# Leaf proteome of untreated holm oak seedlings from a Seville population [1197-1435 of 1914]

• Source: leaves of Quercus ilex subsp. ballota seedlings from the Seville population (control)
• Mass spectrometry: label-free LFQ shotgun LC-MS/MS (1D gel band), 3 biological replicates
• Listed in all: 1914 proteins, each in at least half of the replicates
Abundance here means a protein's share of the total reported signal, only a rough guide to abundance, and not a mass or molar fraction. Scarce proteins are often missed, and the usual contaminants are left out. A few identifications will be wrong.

| Id | Description | Amount (ppm) | Seen in |
| --- | --- | --- | --- |
| qilexprot_22735PsUrUricase1.7.3.3GO:0009 | qilexprot_22735 | 31 | 3/3 |
| qilexprot_55829cct2T-complex | qilexprot_55829 | 31 | 3/3 |
| qilexprot_65541At4g39860N-lysine | qilexprot_65541 | 31 | 3/3 |
| qilexprot_62010pod3Peroxidase1.11.1.7GO: | qilexprot_62010 | 31 | 3/3 |
| qilexprot_33427DJ1APutative | qilexprot_33427 | 31 | 3/3 |
| qilexprot_20701RGP1Putative | qilexprot_20701 | 31 | 3/3 |
| qilexprot_54391accBMethylcrotonoyl-CoA | qilexprot_54391 | 31 | 3/3 |
| qilexprot_23520pp2CProtein | qilexprot_23520 | 31 | 3/3 |
| qilexprot_2641FBN826S | qilexprot_2641 | 31 | 3/3 |
| qilexprot_4507fkbp4Peptidyl-prolyl | qilexprot_4507 | 31 | 3/3 |
| qilexprot_31916SUS3Sucrose | qilexprot_31916 | 30 | 3/3 |
| qilexprot_3869hspDHeat | qilexprot_3869 | 30 | 3/3 |
| qilexprot_68069MYB9MYB | qilexprot_68069 | 30 | 3/3 |
| qilexprot_69683CAR5ADP-ribosylation | qilexprot_69683 | 30 | 3/3 |
| qilexprot_60392ghr2-hydroxy-3-oxopropion | qilexprot_60392 | 30 | 3/3 |
| qilexprot_39526EF4EF1Bgamma | qilexprot_39526 | 30 | 3/3 |
| qilexprot_74712EFTSElongation | qilexprot_74712 | 30 | 3/3 |
| qilexprot_42491aarACitrate | qilexprot_42491 | 30 | 3/3 |
| qilexprot_19927KDSB3-deoxy-manno-octulos | qilexprot_19927 | 30 | 3/3 |
| qilexprot_52446Hsp70Heat | qilexprot_52446 | 30 | 2/3 |
| qilexprot_74372hibch3-hydroxyisobutyryl- | qilexprot_74372 | 30 | 3/3 |
| qilexprot_24068NAD9NADH | qilexprot_24068 | 30 | 3/3 |
| qilexprot_73368IGPSIndole-3-glycerol | qilexprot_73368 | 30 | 3/3 |
| qilexprot_50638MSRB5Peptide | qilexprot_50638 | 30 | 3/3 |
| qilexprot_52734si707103b11bUncharacteriz | qilexprot_52734 | 30 | 3/3 |
| qilexprot_10108CYC12Cytochrome | qilexprot_10108 | 30 | 2/3 |
| qilexprot_14200amdAFormamidase3.5.1.- | qilexprot_14200 | 30 | 3/3 |
| qilexprot_7355fahd1Acylpyruvase | qilexprot_7355 | 30 | 3/3 |
| qilexprot_20545apx1Ascorbate | qilexprot_20545 | 30 | 2/3 |
| qilexprot_77762purAAdenylosuccinate | qilexprot_77762 | 29 | 3/3 |
| qilexprot_26811FOLD1Bifunctional | qilexprot_26811 | 29 | 2/3 |
| qilexprot_58380RPL17B60S | qilexprot_58380 | 29 | 2/3 |
| qilexprot_29480PTAC17Cobalamin | qilexprot_29480 | 29 | 3/3 |
| qilexprot_53414sadAShort-chain | qilexprot_53414 | 29 | 3/3 |
| qilexprot_26321RZ1BGlycine-rich | qilexprot_26321 | 29 | 2/3 |
| qilexprot_65181GLYR1Glyoxylate/succinic | qilexprot_65181 | 29 | 3/3 |
| qilexprot_62428guaBIMP | qilexprot_62428 | 29 | 3/3 |
| qilexprot_33376hddc2Hydrolase-HD | qilexprot_33376 | 29 | 3/3 |
| qilexprot_36324ccrCinnamoyl-CoA | qilexprot_36324 | 29 | 3/3 |
| qilexprot_72156sadAShort | qilexprot_72156 | 29 | 2/3 |
| qilexprot_26978KDSA12-dehydro-3-deoxypho | qilexprot_26978 | 29 | 3/3 |
| qilexprot_6609DHBKPutative | qilexprot_6609 | 29 | 3/3 |
| qilexprot_16675rpl2250S | qilexprot_16675 | 29 | 3/3 |
| qilexprot_56734RPS1730S | qilexprot_56734 | 29 | 3/3 |
| qilexprot_1157auhMethylglutaconyl-CoA | qilexprot_1157 | 29 | 3/3 |
| qilexprot_54231OEP24BOuter | qilexprot_54231 | 29 | 3/3 |
| qilexprot_67087BnaA01g04430DBnaA01g04430 | qilexprot_67087 | 28 | 3/3 |
| qilexprot_25918phb1Prohibitin-2GO:000130 | qilexprot_25918 | 28 | 3/3 |
| qilexprot_48467rpl1450S | qilexprot_48467 | 28 | 3/3 |
| qilexprot_42731Non-heme | qilexprot_42731 | 28 | 3/3 |
| qilexprot_50359GSTL3Glutathione | qilexprot_50359 | 28 | 3/3 |
| qilexprot_39721pmmPhosphomannomutase5.4. | qilexprot_39721 | 28 | 3/3 |
| qilexprot_9866ZFN1Zinc | qilexprot_9866 | 28 | 3/3 |
| qilexprot_20028FKBP70 | qilexprot_20028 | 28 | 2/3 |
| qilexprot_46097NSIAcetyltransferase | qilexprot_46097 | 28 | 3/3 |
| qilexprot_4125qorPutative | qilexprot_4125 | 28 | 2/3 |
| qilexprot_13254LHCA4Chlorophyll | qilexprot_13254 | 28 | 3/3 |
| qilexprot_39591UXS6UDP-glucuronic | qilexprot_39591 | 28 | 2/3 |
| qilexprot_43723HCF164Thioredoxin-like | qilexprot_43723 | 28 | 3/3 |
| qilexprot_74971NIFU1NifU-like | qilexprot_74971 | 28 | 3/3 |
| qilexprot_78324aatAAspartate | qilexprot_78324 | 28 | 3/3 |
| qilexprot_54927At2g27730Uncharacterized | qilexprot_54927 | 28 | 3/3 |
| qilexprot_55001DAATD-amino-acid | qilexprot_55001 | 28 | 3/3 |
| qilexprot_58200RPL28C60S | qilexprot_58200 | 28 | 3/3 |
| qilexprot_61110At2g44310Calcium-binding | qilexprot_61110 | 27 | 3/3 |
| qilexprot_70327At2g43945BnaC03g24580D | qilexprot_70327 | 27 | 3/3 |
| qilexprot_78705rps240S | qilexprot_78705 | 27 | 3/3 |
| qilexprot_23605CIB22NADH | qilexprot_23605 | 27 | 3/3 |
| qilexprot_35043rbp3329 | qilexprot_35043 | 27 | 2/3 |
| qilexprot_19512DEGP2Protease | qilexprot_19512 | 27 | 3/3 |
| qilexprot_42596CTPA2Carboxyl-terminal-pr | qilexprot_42596 | 27 | 3/3 |
| qilexprot_33587pr10Major | qilexprot_33587 | 27 | 2/3 |
| qilexprot_11916rpt326S | qilexprot_11916 | 27 | 3/3 |
| qilexprot_70181adfActin-depolymerizing | qilexprot_70181 | 27 | 3/3 |
| qilexprot_67484DSP4Phosphoglucan | qilexprot_67484 | 27 | 3/3 |
| qilexprot_31008kapAImportin | qilexprot_31008 | 27 | 3/3 |
| qilexprot_78319AMPPProbable | qilexprot_78319 | 27 | 3/3 |
| qilexprot_17451Os08g013670033-kDa | qilexprot_17451 | 27 | 3/3 |
| qilexprot_26678GLDHL-galactono-1 | qilexprot_26678 | 27 | 3/3 |
| qilexprot_65917CURT1AProtein | qilexprot_65917 | 27 | 3/3 |
| qilexprot_36491dtcPutative | qilexprot_36491 | 27 | 3/3 |
| qilexprot_52207At4g14100Uncharacterized | qilexprot_52207 | 27 | 3/3 |
| qilexprot_45699SH3P3SH3 | qilexprot_45699 | 26 | 3/3 |
| qilexprot_65074SNRNP40U5 | qilexprot_65074 | 26 | 3/3 |
| qilexprot_7665APE1Protein | qilexprot_7665 | 26 | 3/3 |
| qilexprot_33881DaCCT4Chaperonin | qilexprot_33881 | 26 | 3/3 |
| qilexprot_56354gstThioredoxin | qilexprot_56354 | 26 | 2/3 |
| qilexprot_45514MEMO1Protein | qilexprot_45514 | 26 | 3/3 |
| qilexprot_68920AIHAgmatine | qilexprot_68920 | 26 | 2/3 |
| qilexprot_68398rpl960S | qilexprot_68398 | 26 | 3/3 |
| qilexprot_14221Rd2Response | qilexprot_14221 | 26 | 3/3 |
| qilexprot_3999RD22BURP | qilexprot_3999 | 26 | 3/3 |
| qilexprot_5896At1g48530Clone | qilexprot_5896 | 26 | 3/3 |
| qilexprot_79554acr1NADPH-protochlorophyl | qilexprot_79554 | 26 | 3/3 |
| qilexprot_39876v1g46486Predicted | qilexprot_39876 | 26 | 2/3 |
| qilexprot_55776dbp2ATP-dependent | qilexprot_55776 | 26 | 3/3 |
| qilexprot_16951CCLA.thaliana | qilexprot_16951 | 26 | 3/3 |
| qilexprot_37697axsUDP-D-apiose/UDP-D-xyl | qilexprot_37697 | 26 | 3/3 |
| qilexprot_74049DSK2BUbiquitin | qilexprot_74049 | 26 | 3/3 |
| qilexprot_11800PPOPolyphenol | qilexprot_11800 | 26 | 2/3 |
| qilexprot_41878PPTEPalmitoyl | qilexprot_41878 | 26 | 2/3 |
| qilexprot_11044PTGES2Prostaglandin | qilexprot_11044 | 26 | 2/3 |
| qilexprot_55890AILP1Aluminum | qilexprot_55890 | 26 | 3/3 |
| qilexprot_69471ogd1E1 | qilexprot_69471 | 26 | 3/3 |
| qilexprot_49320PPOX1Pyridoxine/pyridoxam | qilexprot_49320 | 26 | 3/3 |
| qilexprot_74488Os03g0109700Expressed | qilexprot_74488 | 26 | 3/3 |
| qilexprot_79649RBP45Polyadenylate-bindin | qilexprot_79649 | 25 | 3/3 |
| qilexprot_7091nabpKH | qilexprot_7091 | 25 | 3/3 |
| qilexprot_50315ECHIAProbable | qilexprot_50315 | 25 | 3/3 |
| qilexprot_46529vps4aVacuolar | qilexprot_46529 | 25 | 3/3 |
| qilexprot_11135fal1ATP-dependent | qilexprot_11135 | 25 | 3/3 |
| qilexprot_43085PROCPyrroline-5-carboxyla | qilexprot_43085 | 25 | 3/3 |
| qilexprot_77629hddc2Hydrolase-HD | qilexprot_77629 | 25 | 3/3 |
| qilexprot_79338Os04g0593400OSJNBa0009P12 | qilexprot_79338 | 25 | 2/3 |
| qilexprot_63803AOMTCaffeoyl-CoA | qilexprot_63803 | 25 | 3/3 |
| qilexprot_45102PGSC0003DMG400000013Glute | qilexprot_45102 | 25 | 2/3 |
| qilexprot_48621BnaC07g50480DHydroxyproli | qilexprot_48621 | 25 | 3/3 |
| qilexprot_55017FOLD4Bifunctional | qilexprot_55017 | 25 | 3/3 |
| qilexprot_74111PSALPhotosystem | qilexprot_74111 | 25 | 3/3 |
| qilexprot_16148THBOTetrahydroberberine | qilexprot_16148 | 25 | 3/3 |
| qilexprot_9888xylBXylulose | qilexprot_9888 | 25 | 2/3 |
| qilexprot_49600CPAN-carbamoylputrescine | qilexprot_49600 | 25 | 3/3 |
| qilexprot_34839CND1Putative | qilexprot_34839 | 25 | 3/3 |
| qilexprot_77246accDAcetyl-coenzyme | qilexprot_77246 | 25 | 3/3 |
| qilexprot_50277ERD7AT3g51250/F24M12_290G | qilexprot_50277 | 25 | 3/3 |
| qilexprot_32527pmtSpermidine | qilexprot_32527 | 25 | 3/3 |
| qilexprot_320UBC27Ubiquitin-conjugating | qilexprot_320 | 25 | 3/3 |
| qilexprot_20668IPIIsopentenyl | qilexprot_20668 | 25 | 3/3 |
| qilexprot_41799At4g32760ENTH/VHS/GAT | qilexprot_41799 | 24 | 3/3 |
| qilexprot_74244AXS2UDP-apiose/xylose | qilexprot_74244 | 24 | 3/3 |
| qilexprot_14778PAP4Probable | qilexprot_14778 | 24 | 3/3 |
| qilexprot_50051sdh2Succinate | qilexprot_50051 | 24 | 3/3 |
| qilexprot_51735Os06g0597900Os06g0597900 | qilexprot_51735 | 24 | 3/3 |
| qilexprot_21296glr2Glutaredoxin | qilexprot_21296 | 24 | 3/3 |
| qilexprot_397MORF1Multiple | qilexprot_397 | 24 | 3/3 |
| qilexprot_19811groL60 | qilexprot_19811 | 24 | 3/3 |
| qilexprot_57636NLP2Nitrilase-like | qilexprot_57636 | 24 | 3/3 |
| qilexprot_44419DRT102DNA-damage-repair/t | qilexprot_44419 | 24 | 2/3 |
| qilexprot_38557At5g64460Phosphoglycerate | qilexprot_38557 | 24 | 3/3 |
| qilexprot_13451GRP78Glucose-regulated | qilexprot_13451 | 24 | 2/3 |
| qilexprot_45582RPL650S | qilexprot_45582 | 24 | 3/3 |
| qilexprot_4538HSP70Heat | qilexprot_4538 | 24 | 3/3 |
| qilexprot_7350U2B''U2 | qilexprot_7350 | 24 | 3/3 |
| qilexprot_38491NUP35Nuclear | qilexprot_38491 | 24 | 3/3 |
| qilexprot_61930vbp1Prefoldin | qilexprot_61930 | 24 | 3/3 |
| qilexprot_67992UCH3Ubiquitin | qilexprot_67992 | 24 | 3/3 |
| qilexprot_66728At5g13200GEM-like | qilexprot_66728 | 24 | 3/3 |
| qilexprot_15344CPLD2Protein | qilexprot_15344 | 24 | 3/3 |
| qilexprot_78873clpPATP-dependent | qilexprot_78873 | 23 | 3/3 |
| qilexprot_6417CYNCyanate | qilexprot_6417 | 23 | 2/3 |
| qilexprot_38690met9Methylenetetrahydrofo | qilexprot_38690 | 23 | 2/3 |
| qilexprot_10071asaAnthranilate | qilexprot_10071 | 23 | 3/3 |
| qilexprot_33791SYNC1Asparagine--tRNA | qilexprot_33791 | 23 | 3/3 |
| qilexprot_16791ARP1Dormancy-associated | qilexprot_16791 | 23 | 2/3 |
| qilexprot_4373GEK1D-aminoacyl-tRNA | qilexprot_4373 | 23 | 3/3 |
| qilexprot_74482pabfHistone | qilexprot_74482 | 23 | 2/3 |
| qilexprot_32831fabZ3-hydroxyacyl-[acyl-c | qilexprot_32831 | 23 | 3/3 |
| qilexprot_12969COQ6Ubiquinone | qilexprot_12969 | 23 | 3/3 |
| qilexprot_40427clpPATP-dependent | qilexprot_40427 | 23 | 2/3 |
| qilexprot_34038DAPB1Probable | qilexprot_34038 | 23 | 3/3 |
| qilexprot_52357nIT4Nitrilase3.5.5.7 | qilexprot_52357 | 23 | 3/3 |
| qilexprot_43135algCPhosphomannomutase5.4 | qilexprot_43135 | 23 | 3/3 |
| qilexprot_12889UBP14Ubiquitin | qilexprot_12889 | 23 | 3/3 |
| qilexprot_49623IAP75Protein | qilexprot_49623 | 23 | 3/3 |
| qilexprot_31738Momilactone | qilexprot_31738 | 22 | 2/3 |
| qilexprot_78826UGT95B1Glycosyltransferas | qilexprot_78826 | 22 | 3/3 |
| qilexprot_49937aicNascent | qilexprot_49937 | 22 | 2/3 |
| qilexprot_9244TRPTurgor-responsive-like | qilexprot_9244 | 22 | 3/3 |
| qilexprot_14041tyrSTyrosine--tRNA | qilexprot_14041 | 22 | 3/3 |
| qilexprot_67047KASIIKetoacyl-ACP | qilexprot_67047 | 22 | 3/3 |
| qilexprot_69619Cytochrome | qilexprot_69619 | 22 | 2/3 |
| qilexprot_20195dhpDihydropyrimidinase3.1 | qilexprot_20195 | 22 | 3/3 |
| qilexprot_34789sbt1Subtilisin-like | qilexprot_34789 | 22 | 3/3 |
| qilexprot_62539ARSAPutative | qilexprot_62539 | 22 | 2/3 |
| qilexprot_60042At5g53330Proline-rich | qilexprot_60042 | 22 | 3/3 |
| qilexprot_10295RPS27B40S | qilexprot_10295 | 22 | 2/3 |
| qilexprot_50409tim17Mitochondrial | qilexprot_50409 | 22 | 3/3 |
| qilexprot_44663At4g28440Uncharacterized | qilexprot_44663 | 22 | 2/3 |
| qilexprot_53004RPL22B60S | qilexprot_53004 | 22 | 2/3 |
| qilexprot_30627At3g09960Calcineurin-like | qilexprot_30627 | 22 | 3/3 |
| qilexprot_66214hmg1DNA-binding | qilexprot_66214 | 22 | 3/3 |
| qilexprot_14878At4g26220Probable | qilexprot_14878 | 22 | 3/3 |
| qilexprot_77933pdiProtein | qilexprot_77933 | 22 | 2/3 |
| qilexprot_48888ndhKNAD(P)H-quinone | qilexprot_48888 | 22 | 2/3 |
| qilexprot_67514pgdhD-3-phosphoglycerate | qilexprot_67514 | 21 | 3/3 |
| qilexprot_2914OVA3Glutamate--tRNA | qilexprot_2914 | 21 | 3/3 |
| qilexprot_63727pdx1Pdx14.3.3.6 | qilexprot_63727 | 21 | 3/3 |
| qilexprot_54966kb1Putative | qilexprot_54966 | 21 | 3/3 |
| qilexprot_26708aarACitrate | qilexprot_26708 | 21 | 3/3 |
| qilexprot_71512RPL3060S | qilexprot_71512 | 21 | 3/3 |
| qilexprot_61683fadNGlyoxysomal | qilexprot_61683 | 21 | 3/3 |
| qilexprot_18988At2g41040Uncharacterized | qilexprot_18988 | 21 | 3/3 |
| qilexprot_50212thiAHydroxymethylpyrimidi | qilexprot_50212 | 21 | 3/3 |
| qilexprot_44995At4g06744Uncharacterized | qilexprot_44995 | 21 | 2/3 |
| qilexprot_1663PATL1Patellin-33.1.3.41GO: | qilexprot_1663 | 21 | 3/3 |
| qilexprot_20609ACT2Actin-23.1.2.15GO:001 | qilexprot_20609 | 21 | 3/3 |
| qilexprot_74259RH3DEAD-box | qilexprot_74259 | 21 | 2/3 |
| qilexprot_67934trINAD(P)-binding | qilexprot_67934 | 21 | 3/3 |
| qilexprot_56294RPL1050S | qilexprot_56294 | 21 | 3/3 |
| qilexprot_65971mri1M1Pi5.3.1.23GO:000908 | qilexprot_65971 | 21 | 3/3 |
| qilexprot_72354argJArginine | qilexprot_72354 | 21 | 3/3 |
| qilexprot_4010nabAlba | qilexprot_4010 | 21 | 2/3 |
| qilexprot_27979SKL2Probable | qilexprot_27979 | 21 | 3/3 |
| qilexprot_58822hUfd1Ubiquitin | qilexprot_58822 | 21 | 3/3 |
| qilexprot_47305TATBSec-independent | qilexprot_47305 | 21 | 3/3 |
| qilexprot_72208epsps3-phosphoshikimate | qilexprot_72208 | 21 | 3/3 |
| qilexprot_77840PFKFB46-phosphofructo-2-k | qilexprot_77840 | 21 | 3/3 |
| qilexprot_55046rpl230S | qilexprot_55046 | 20 | 3/3 |
| qilexprot_78918hplFatty | qilexprot_78918 | 20 | 2/3 |
| qilexprot_42605gpm690SNF2 | qilexprot_42605 | 20 | 3/3 |
| qilexprot_29197atp5ATP | qilexprot_29197 | 20 | 3/3 |
| qilexprot_13060At2g35450Catalytic/ | qilexprot_13060 | 20 | 3/3 |
| qilexprot_68231At3g01520Universal | qilexprot_68231 | 20 | 3/3 |
| qilexprot_52422dapAAspartyl | qilexprot_52422 | 20 | 3/3 |
| qilexprot_43987FREE1Protein | qilexprot_43987 | 20 | 3/3 |
| qilexprot_74824AIG2Protein | qilexprot_74824 | 20 | 3/3 |
| qilexprot_896PGSC0003DMG4010223143R-hydr | qilexprot_896 | 20 | 3/3 |
| qilexprot_15352cshADEAD-box | qilexprot_15352 | 20 | 3/3 |
| qilexprot_16524oatOrnithine | qilexprot_16524 | 20 | 3/3 |
| qilexprot_941RPS1740S | qilexprot_941 | 20 | 2/3 |
| qilexprot_7391CARACarbamoyl-phosphate | qilexprot_7391 | 20 | 3/3 |
| qilexprot_7014At3g04780PITH | qilexprot_7014 | 20 | 3/3 |
| qilexprot_19360Sb04g020490Putative | qilexprot_19360 | 20 | 3/3 |
| qilexprot_69707hsp1722.0 | qilexprot_69707 | 20 | 3/3 |
| qilexprot_26032GLP7Germin-like | qilexprot_26032 | 20 | 2/3 |
| qilexprot_75882CCT8T-complex | qilexprot_75882 | 20 | 3/3 |
| qilexprot_54159cadCinnamyl | qilexprot_54159 | 20 | 3/3 |
| qilexprot_46960eef2Elongation | qilexprot_46960 | 19 | 3/3 |
| qilexprot_16339groL60 | qilexprot_16339 | 19 | 3/3 |
| qilexprot_68670hpd4-hydroxyphenylpyruvat | qilexprot_68670 | 19 | 3/3 |
| qilexprot_20468cct4T-complex | qilexprot_20468 | 19 | 3/3 |
| qilexprot_70917cuyAPutative | qilexprot_70917 | 19 | 2/3 |
| qilexprot_14397CPLD49Saccharopine | qilexprot_14397 | 19 | 2/3 |
| qilexprot_45676ansAnthocyanidin | qilexprot_45676 | 19 | 2/3 |
| qilexprot_73912ASHydroquinone | qilexprot_73912 | 19 | 3/3 |
| qilexprot_19732NUDT14Nudix | qilexprot_19732 | 19 | 2/3 |
| qilexprot_78220psaAPhotosystem | qilexprot_78220 | 19 | 3/3 |
| qilexprot_78684PTGES2Prostaglandin | qilexprot_78684 | 19 | 3/3 |
| qilexprot_27782pco134375Nucleic | qilexprot_27782 | 19 | 2/3 |